## Small molecules in mouse CD8 CAR-T cells by negative-mode LC-MS

CD8 T cells were isolated from mouse lymph nodes and spleen, activated with anti-CD3 and anti-CD28 antibodies, and engineered to express a chimeric antigen receptor (CAR) against B-cell leukemia. Metabolites were extracted from the cultured wild-type CAR-T cells with a methanol–acetonitrile–water mix. They were measured by reversed-phase liquid chromatography–mass spectrometry in negative ion mode, which favours acids, phosphates and nucleotides.

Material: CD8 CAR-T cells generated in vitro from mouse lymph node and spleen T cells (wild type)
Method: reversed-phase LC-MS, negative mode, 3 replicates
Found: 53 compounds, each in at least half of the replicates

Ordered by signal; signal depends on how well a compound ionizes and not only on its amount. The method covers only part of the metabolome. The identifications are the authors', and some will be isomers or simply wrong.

Palmitic acid
Phosphate
Lactic acid
FA 16:1
Pelargonic acid
Glutathione
Myristic acid
FA 18:1
Glyceraldehyde 3-phosphate or Dihydroxyacetone phosphate
Capric acid
Pyrophosphate
Lauric acid
AMP
Linoleic acid
FA 14:1
Caprylic acid
N-Glycolylneuraminic acid
FA 20:4
Stearic acid
UDP-N-acetylglucosamine
Sedoheptulose 1-phosphate
Succinic acid
Citric acid
Uric acid
Glucose
Heptanoic acid
Inosine
Docosapentaenoic acid
Pyruvic acid
Docosahexaenoic acid
Caproic acid
UDP-glucose
Dihomo-gamma-linolenic acid
2-Hydroxyglutaric acid or Citramalic acid
Guanosine
Malic acid
ADP
FA 18:3
Dimethylglycine
Ribose 1-phosphate
2-Oxoglutaric acid
Guanine
Phosphocreatine
ATP
4-Pyridoxic acid
CTP
ADP-ribose
Fumaric acid
S-Glutathionylcysteine
2-Phosphoglyceric acid or 3-Phosphoglyceric acid
FMN
N-Acetylornithine
Thiocysteine

Free fatty acids, phosphate and lactate rank highest. High lactate fits the glycolytic metabolism of activated T cells. Saturated fatty acids such as palmitic and stearic acid are also a common background signal in this kind of analysis, so their rank may be inflated.